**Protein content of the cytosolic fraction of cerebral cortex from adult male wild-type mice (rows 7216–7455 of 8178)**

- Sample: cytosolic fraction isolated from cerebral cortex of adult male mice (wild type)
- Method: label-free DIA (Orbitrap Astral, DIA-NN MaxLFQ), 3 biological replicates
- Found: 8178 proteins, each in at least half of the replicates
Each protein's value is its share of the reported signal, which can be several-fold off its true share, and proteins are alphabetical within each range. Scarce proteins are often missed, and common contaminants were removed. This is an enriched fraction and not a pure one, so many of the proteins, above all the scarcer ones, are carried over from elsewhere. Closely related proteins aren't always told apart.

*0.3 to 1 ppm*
gene	accession	description	annotated_in
Abca8b	Q8K440	ABC-type organic anion transporter ABCA8B	cell membrane and basolateral cell membrane
Abhd13	Q80UX8	Protein ABHD13	membrane
Acvr1c	Q8K348	Activin receptor type-1C	cell membrane
Ada	P03958	Adenosine deaminase	cell membrane and cell junction
Adh1	P00329	Alcohol dehydrogenase 1	cytoplasm
Adnp	Q9Z103	Activity-dependent neuroprotector homeobox protein	nucleus and chromosome
Adra1a	P97718	Alpha-1A adrenergic receptor	nucleus and cell membrane
Aga	Q64191	N(4)-(beta-N-acetylglucosaminyl)-L-asparaginase	lysosome
Akap17a	Akap17a		
Apaf1	O88879	Apoptotic protease-activating factor 1	cytoplasm
Apba3	O88888	Amyloid-beta A4 precursor protein-binding family A member 3	cytoplasm and perinuclear region
Arhgap18	Q8K0Q5	Rho GTPase-activating protein 18	cytoplasm
Arhgap45	Q3TBD2	Rho GTPase-activating protein 45	cytoplasm and cell projection
Arl10	Q9QXJ4	ADP-ribosylation factor-like protein 10	
Arln	Q99M08	Sarcoplasmic/endoplasmic reticulum calcium ATPase regulator ARLN	endoplasmic reticulum
Arrdc1	Q99KN1	Arrestin domain-containing protein 1	cell membrane
Azgp1	Q64726	Zinc-alpha-2-glycoprotein	secreted
B9d2	Q3UK10	B9 domain-containing protein 2	cytoplasm and cytoskeleton
Bcar3	Q9QZK2	Breast cancer anti-estrogen resistance protein 3 homolog	cytoplasm and cell junction
Bdh2	Q8JZV9	Dehydrogenase/reductase SDR family member 6	cytoplasm
Brf1	Q8CFK2	Transcription factor IIIB 90 kDa subunit	nucleus
Btbd2	Btbd2		
Cachd1	Q6PDJ1	VWFA and cache domain-containing protein 1	membrane
Calhm5	Q8R100	Calcium homeostasis modulator protein 5	membrane
Capn10	Q9ESK3	Calpain-10	
Casd1	Q7TN73	N-acetylneuraminate (7)9-O-acetyltransferase	Golgi
Cast	P51125	Calpastatin	
Cbx6	Q9DBY5	Chromobox protein homolog 6	nucleus and chromosome
Cd55	Q61475	Complement decay-accelerating factor, GPI-anchored	cell membrane
Cdc40	Q9DC48	Pre-mRNA-processing factor 17	nucleus
Cdc42ep1	Q91W92	Cdc42 effector protein 1	endomembrane system and cytoplasm
Cdk13	Q69ZA1	Cyclin-dependent kinase 13	nucleus
Chsy3	Q5DTK1	Chondroitin sulfate synthase 3	Golgi
Cluap1	Q8R3P7	Clusterin-associated protein 1	cell projection and cilium
Cpeb1	P70166	Cytoplasmic polyadenylation element-binding protein 1	cytoplasm and synapse
Creld2	Q9CYA0	Protein disulfide isomerase Creld2	endoplasmic reticulum
Crnkl1	P63154	Crooked neck-like protein 1	nucleus
Ctdsp1	P58466	Carboxy-terminal domain RNA polymerase II polypeptide A small phosphatase 1	nucleus
Ctsh	P49935	Pro-cathepsin H	lysosome
Cybrd1	Q925G2	Plasma membrane ascorbate-dependent reductase CYBRD1	cell membrane and apical cell membrane
Dab2	P98078	Disabled homolog 2	cytoplasmic vesicle and clathrin-coated vesicle membrane
Dck	P43346	Deoxycytidine kinase	nucleus
Dclk3	Q8BWQ5	Serine/threonine-protein kinase DCLK3	cytoplasm and nucleus
Dgcr2	P98154	Integral membrane protein DGCR2/IDD	membrane
Dgcr8	Q9EQM6	Microprocessor complex subunit DGCR8	nucleus and nucleolus
Dhx35	Dhx35		
Dimt1	Q9D0D4	Dimethyladenosine transferase	nucleus and nucleoplasm
Dmac2	Q9D7K5	Distal membrane-arm assembly complex protein 2	mitochondrion
Dock8	Q8C147	Dedicator of cytokinesis protein 8	cytoplasm and cell membrane
Dok4	Q99KE3	Docking protein 4	
Ece1	Q4PZA2	Endothelin-converting enzyme 1	cell membrane
Emc6	Q9CQW0	ER membrane protein complex subunit 6	endoplasmic reticulum
Epm2a	Q9WUA5	Laforin	cytoplasm and endoplasmic reticulum
Ercc3	P49135	General transcription and DNA repair factor IIH helicase/translocase subunit XPB	nucleus
Esf1	Q3V1V3	ESF1 homolog	nucleus and nucleolus
Evi2a	P20934	Protein EVI2A	membrane
F10	O88947	Coagulation factor X	secreted
Fam107a	Q78TU8	Actin-associated protein FAM107A	nucleus and cytoplasm
Fat4	Q2PZL6	Protocadherin Fat 4	membrane
Fbxo27	Q6DIA9	F-box only protein 27	
Fcer1g	P20491	High affinity immunoglobulin epsilon receptor subunit gamma	cell membrane
Fgd2	Q8BY35	FYVE, RhoGEF and PH domain-containing protein 2	cytoplasm and nucleus
Fmn1	Q05860	Formin-1	nucleus and cytoplasm
Foxg1	Q60987	Forkhead box protein G1	nucleus
Golm1	Q91XA2	Golgi membrane protein 1	Golgi
Gpatch2	Q7TQC7	G patch domain-containing protein 2	nucleus and nucleolus
Gpr180	Q8BPS4	Integral membrane protein GPR180	membrane
Gpr26	Q8BZA7	G-protein coupled receptor 26	cell membrane
Gramd4	Q8CB44	GRAM domain-containing protein 4	mitochondrion and endoplasmic reticulum
Gse1	Q3U3C9	Genetic suppressor element 1	
Gtf3c5	Q8R2T8	General transcription factor 3C polypeptide 5	nucleus
HBB	HBB		
Hdac9	Q99N13	Histone deacetylase 9	nucleus
Hebp2	Q9WU63	Heme-binding protein 2	cytoplasm and mitochondrion
Hk2	O08528	Hexokinase-2	mitochondrion and cytoplasm
Iftap	Q9CQI4	Intraflagellar transport-associated protein	
Igbp1b	Q9QZ29	Immunoglobulin-binding protein 1b	cytoplasm
Igsf1	Q7TQA1	Immunoglobulin superfamily member 1	membrane and secreted
Il33	Q8BVZ5	Interleukin-33	nucleus and chromosome
Islr	Q6GU68	Immunoglobulin superfamily containing leucine-rich repeat protein	secreted
Josd2	Q9CR30	Josephin-2	cytoplasm and cytosol
Kank2	Q8BX02	KN motif and ankyrin repeat domain-containing protein 2	cytoplasm and mitochondrion
Katnip	Q8C753	Katanin-interacting protein	cytoplasm and cytoskeleton
Kctd5	Q8VC57	BTB/POZ domain-containing protein KCTD5	cytoplasm and cytosol
Kif1c	O35071	Kinesin-like protein KIF1C	cytoplasm and cytoskeleton
Klhdc8b	Q9D2D9	Kelch domain-containing protein 8B	cytoplasm and midbody
Krr1	Q8BGA5	KRR1 small subunit processome component homolog	nucleus and nucleolus
L3hypdh	Q9CXA2	Trans-L-3-hydroxyproline dehydratase	
Lbr	Q3U9G9	Delta(14)-sterol reductase LBR	nucleus and cytoplasm
Lipt2	Q9D009	Octanoyl-[acyl-carrier-protein]:protein N-octanoyltransferase LIPT2, mitochondrial	mitochondrion
Lmln	Q8BMN4	Leishmanolysin-like peptidase	cytoplasm and lipid droplet
Lpin1	Q91ZP3	Phosphatidate phosphatase LPIN1	mitochondrion and cytoplasm
Maf1	Q9D0U6	Repressor of RNA polymerase III transcription MAF1 homolog	nucleus and cytoplasm
Mast2	Q60592	Microtubule-associated serine/threonine-protein kinase 2	membrane and cytoplasm
Mcrip2	Q9CQB2	MAPK regulated corepressor interacting protein 2	cytoplasm and stress granule
Megf10	Q6DIB5	Multiple epidermal growth factor-like domains protein 10	cell membrane and cell projection
Mex3d	Q3UE17	RNA-binding protein MEX3D	cytoplasm and nucleus
Mfsd1	Q9DC37	Lysosomal dipeptide transporter MFSD1	lysosome
Mfsd10	Q9D2V8	Major facilitator superfamily domain-containing protein 10	nucleus and cell membrane
Mfsd5	Q921Y4	Molybdate-anion transporter	cell membrane
Mgat5	Q8R4G6	Alpha-1,6-mannosylglycoprotein 6-beta-N-acetylglucosaminyltransferase A	Golgi and perikaryon
Mgst1	Q91VS7	Microsomal glutathione S-transferase 1	endoplasmic reticulum and mitochondrion
Mindy4	Q3UQI9	Probable ubiquitin carboxyl-terminal hydrolase MINDY-4	
Moxd1	Q9CXI3	DBH-like monooxygenase protein 1	endoplasmic reticulum
Mrpl50	Q8VDT9	Large ribosomal subunit protein mL50	mitochondrion
Mtfmt	Q9D799	Methionyl-tRNA formyltransferase, mitochondrial	mitochondrion
Nap1l3	Q794H2	Nucleosome assembly protein 1-like 3	nucleus and cytoplasm
Nbeal1	Nbeal1		
Ndufaf6	A2AIL4	NADH dehydrogenase (ubiquinone) complex I, assembly factor 6	mitochondrion
Nectin2	P32507	Nectin-2	cell membrane
Nenf	Q9CQ45	Neudesin	secreted and extracellular space
Nhsl1	Q8CAF4	NHS-like protein 1	
Nhsl3	A2A7S8	NHS-like protein 3	
Nkain3	Q3URJ8	Sodium/potassium-transporting ATPase subunit beta-1-interacting protein 3	cell membrane
Nle1	Q8VEJ4	Notchless protein homolog 1	nucleus and nucleolus
Nphp4	P59240	Nephrocystin-4	cytoplasm and cytoskeleton
Npy2r	P97295	Neuropeptide Y receptor type 2	cell membrane
Nsrp1	Q5NCR9	Nuclear speckle splicing regulatory protein 1	nucleus
Nubp1	Q9R060	Cytosolic Fe-S cluster assembly factor NUBP1	cytoplasm and nucleus
Nup58	Q8R332	Nucleoporin p58/p45	nucleus and nuclear pore complex
Otof	Q9ESF1	Otoferlin	cytoplasmic vesicle and secretory vesicle
Pank3	Q8R2W9	Pantothenate kinase 3	cytoplasm
Pcnx3	Q8VI59	Pecanex-like protein 3	membrane
Pcolce	Q61398	Procollagen C-endopeptidase enhancer 1	secreted
Pdp2	Q504M2	[Pyruvate dehydrogenase [acetyl-transferring]]-phosphatase 2, mitochondrial	mitochondrion
Pex13	Q9D0K1	Peroxisomal membrane protein PEX13	peroxisome
Pklr	P53657	Pyruvate kinase PKLR	
Plat	P11214	Tissue-type plasminogen activator	secreted and extracellular space
Plod3	Q9R0E1	Multifunctional procollagen lysine hydroxylase and glycosyltransferase LH3	rough endoplasmic reticulum and endoplasmic reticulum
Plxnb3	Q9QY40	Plexin-B3	cell membrane
Pnpla7	A2AJ88	Patatin-like phospholipase domain-containing protein 7	endoplasmic reticulum and lipid droplet
Polk	Q9QUG2	DNA polymerase kappa	nucleus
Pomgnt1	Q91X88	Protein O-linked-mannose beta-1,2-N-acetylglucosaminyltransferase 1	Golgi
Ppil2	Q9D787	RING-type E3 ubiquitin-protein ligase PPIL2	nucleus
Ppm1k	Q8BXN7	Protein phosphatase Mn(2+)-dependent 1K	mitochondrion
Ppp1r3e	Q8BRJ4	Protein phosphatase 1 regulatory subunit 3E	
Prorp	Q8JZY4	Mitochondrial ribonuclease P catalytic subunit	mitochondrion
Prorsd1	Q9D820	Prolyl-tRNA synthetase associated domain-containing protein 1	
Ptgr1	Q91YR9	Prostaglandin reductase 1	cytoplasm
Ptpro	E9Q612	Receptor-type tyrosine-protein phosphatase O	membrane
Ptrh1	Q8BW00	Probable peptidyl-tRNA hydrolase	
Pus10	Q9D3U0	tRNA pseudouridine synthase Pus10	nucleus and cytoplasm
Pyroxd1	Q3TMV7	Pyridine nucleotide-disulfide oxidoreductase domain-containing protein 1	nucleus and cytoplasm
Radil	Q69Z89	Ras-associating and dilute domain-containing protein	
Ralgps2	Q9ERD6	Ras-specific guanine nucleotide-releasing factor RalGPS2	cytoplasm and cell membrane
Rapgef3	Q8VCC8	Rap guanine nucleotide exchange factor 3	cytoplasm and membrane
Rcor1	Q8CFE3	REST corepressor 1	nucleus
Rft1	Q8C3B8	Man(5)GlcNAc(2)-PP-dolichol translocation protein RFT1	endoplasmic reticulum
Rftn1	Q6A0D4	Raftlin	cell membrane and cytoplasm
Rgs3	Q9DC04	Regulator of G-protein signaling 3	cytoplasm and cell membrane
Rhpn2	Q8BWR8	Rhophilin-2	cytoplasm and perinuclear region
Rnaseh1	O70338	Ribonuclease H1	cytoplasm
Rnaseh2a	Q9CWY8	Ribonuclease H2 subunit A	nucleus
Rnaset2a/Rnaset2b	C0HKG5	Ribonuclease T2-A	secreted and lysosome
Rnf10	Q3UIW5	E3 ubiquitin-protein ligase RNF10	cytoplasm and nucleus
Rnf185	Q91YT2	E3 ubiquitin-protein ligase RNF185	mitochondrion and endoplasmic reticulum
Rpp25l	Q99JH1	Ribonuclease P protein subunit p25-like protein	nucleus
Rpp38	Q80UU2	Ribonuclease P protein subunit p38	nucleus and nucleolus
Rtf2	Q99K95	Replication termination factor 2	chromosome
Rundc1	Q0VDN7	RUN domain-containing protein 1	
Samd12	Q0VE29	Sterile alpha motif domain-containing protein 12	
Samd14	Q8K070	Sterile alpha motif domain-containing protein 14	
Scap	Q6GQT6	Sterol regulatory element-binding protein cleavage-activating protein	endoplasmic reticulum and Golgi
Sec22a	Q8BH47	Vesicle-trafficking protein SEC22a	endoplasmic reticulum
Sema3a	O08665	Semaphorin-3A	secreted
Serhl	Q9EPB5	Serine hydrolase-like protein	cytoplasm and perinuclear region
Serpina10	Q8R121	Protein Z-dependent protease inhibitor	secreted
Serpina3n	Q91WP6	Serine protease inhibitor A3N	secreted
Serpina6	Q06770	Corticosteroid-binding globulin	secreted
Serpinb1b	Q8VHP7	Leukocyte elastase inhibitor B	cytoplasm
Sesn2	P58043	Sestrin-2	cytoplasm
Sfswap	Q3USH5	Splicing factor, suppressor of white-apricot homolog	nucleus
Shc2	Q8BMC3	SHC-transforming protein 2	
Slc11a2	P49282	Natural resistance-associated macrophage protein 2	Golgi and early endosome membrane
Slc27a3	O88561	Long-chain fatty acid transport protein 3	mitochondrion
Slc2a6	Q3UDF0	Solute carrier family 2, facilitated glucose transporter member 6	lysosome
Slc2a8	Q9JIF3	Solute carrier family 2, facilitated glucose transporter member 8	cell membrane and cytoplasmic vesicle membrane
Slc30a10	Q3UVU3	Calcium/manganese antiporter SLC30A10	cell membrane and Golgi
Slc30a6	Q8BJM5	Zinc transporter 6	Golgi
Slc31a1	Q8K211	High affinity copper uptake protein 1	cell membrane and early endosome membrane
Slc35a2	Q9R0M8	UDP-galactose translocator	Golgi
Slc35b2	Q91ZN5	Adenosine 3'-phospho 5'-phosphosulfate transporter 1	Golgi
Slc38a7	Q8BWH0	Sodium-coupled neutral amino acid transporter 7	lysosome and cell projection
Slc39a14	Q75N73	Metal cation symporter ZIP14	cell membrane and apical cell membrane
Slc5a6	Q5U4D8	Sodium-dependent multivitamin transporter	cell membrane and apical cell membrane
Slc6a13	P31649	Sodium- and chloride-dependent GABA transporter 2	cell membrane and basolateral cell membrane
Slc9a8	Q8R4D1	Sodium/hydrogen exchanger 8	Golgi and endosome
Sntg1	Q925E1	Gamma-1-syntrophin	cytoplasm and cytoskeleton
Snx11	Q91WL6	Sorting nexin-11	cell membrane and endosome
Snx29	Q9D3S3	Sorting nexin-29	
Sox8	Q04886	Transcription factor SOX-8	nucleus
Spns2	Q91VM4	Sphingosine-1-phosphate transporter SPNS2	cell membrane and endosome membrane
St7	Q99M96	Suppressor of tumorigenicity 7 protein	membrane
St8sia5	P70126	Alpha-2,8-sialyltransferase 8E	Golgi
Stag2	O35638	Cohesin subunit SA-2	nucleus and chromosome
Stx3	Q64704	Syntaxin-3	membrane and photoreceptor inner segment
Sypl2	O89104	Synaptophysin-like protein 2	membrane
Sytl5	Q80T23	Synaptotagmin-like protein 5	membrane
Taf6l	Q8R2K4	TAF6-like RNA polymerase II p300/CBP-associated factor-associated factor 65 kDa subunit 6L	nucleus
Tasp1	Q8R1G1	Threonine aspartase 1	
Tbc1d16	Tbc1d16		
Tbc1d32	Q3URV1	Protein broad-minded	cytoplasm and cell projection
Tbkbp1	A2A9T0	TANK-binding kinase 1-binding protein 1	
TCAIM	Q66JZ4	T-cell activation inhibitor, mitochondrial	mitochondrion
Tdp2	Q9JJX7	Tyrosyl-DNA phosphodiesterase 2	nucleus and pml body
Tfb1m	Q8JZM0	Dimethyladenosine transferase 1, mitochondrial	mitochondrion
Tgfb2	P27090	Transforming growth factor beta-2 proprotein	secreted and extracellular space
Thoc6	Q5U4D9	THO complex subunit 6 homolog	nucleus
Thumpd2	Q9CZB3	U6 snRNA (guanine-N(2))-methyltransferase THUMPD2	nucleus
Tlk1	Q8C0V0	Serine/threonine-protein kinase tousled-like 1	nucleus
Tm7sf2	Q71KT5	Delta(14)-sterol reductase TM7SF2	endoplasmic reticulum and microsome membrane
Tmem104	Q3TB48	Transmembrane protein 104	membrane
Tmem130	Q6NXM3	Transmembrane protein 130	Golgi
Tmem184b	Q8BG09	Transmembrane protein 184B	membrane
Tmem192	Q9CXT7	Transmembrane protein 192	lysosome and late endosome
Tmem267	Q8VDR5	Transmembrane protein 267	membrane
Tmem38b	Q9DAV9	Trimeric intracellular cation channel type B	endoplasmic reticulum
Tmem88b	Tmem88b		
Tnip1	Q9WUU8	TNFAIP3-interacting protein 1	cytoplasm and nucleus
Tox4	Q8BU11	TOX high mobility group box family member 4	nucleus and chromosome
Tp53bp2	Q8CG79	Apoptosis-stimulating of p53 protein 2	cytoplasm and perinuclear region
Tpgs2	Q66JT5	Tubulin polyglutamylase complex subunit 2	cytoplasm and cytoskeleton
Tpm2	P58774	Tropomyosin beta chain	cytoplasm and cytoskeleton
Trabd	Q99JY4	TraB domain-containing protein	
Trmt11	Q9CWH5	tRNA (guanine(10)-N(2))-methyltransferase TRMT11	cytoplasm
Tsen54	Q8C2A2	tRNA-splicing endonuclease subunit Sen54	nucleus and nucleolus
Tulp3	O88413	Tubby-related protein 3	nucleus and cell membrane
Uhmk1	P97343	Serine/threonine-protein kinase Kist	nucleus
Unkl	Q5FWH2	Putative E3 ubiquitin-protein ligase UNKL	cytoplasm and nucleus
Usp21	Q9QZL6	Ubiquitin carboxyl-terminal hydrolase 21	cytoplasm and nucleus
Usp6nl	Q80XC3	USP6 N-terminal-like protein	Golgi and cytoplasmic vesicle
Utp15	Q8C7V3	U3 small nucleolar RNA-associated protein 15 homolog	nucleus and nucleolus
Wdfy1	E9Q4P1	WD repeat and FYVE domain-containing protein 1	early endosome
Yipf1	Q91VU1	Protein YIPF1	Golgi and late endosome membrane
Zcchc17	Q9ESX4	Zinc finger CCHC domain-containing protein 17	nucleus and nucleolus
Zcchc2	Q69ZB8	Zinc finger CCHC domain-containing protein 2	
Zdhhc2	P59267	Palmitoyltransferase ZDHHC2	postsynaptic density and postsynaptic recycling endosome membrane
Zfyve21	Q8VCM3	Zinc finger FYVE domain-containing protein 21	cell junction and focal adhesion
Znf277	E9Q6D6	Zinc finger protein 277	nucleus and cytoplasm
Znf512	Q69Z99	Zinc finger protein 512	nucleus